Matrix AAA protease MAP-1 (map-1) in Neurospora crassa

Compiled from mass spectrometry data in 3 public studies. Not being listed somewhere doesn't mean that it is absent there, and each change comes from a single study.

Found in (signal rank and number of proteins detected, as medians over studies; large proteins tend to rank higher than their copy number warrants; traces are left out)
- conidia — #190 of 3600 (1 study)
- mycelium — #320 of 3600 (1 study)
- cultured cells — #430 of 3200 (2 studies, 410 to 440)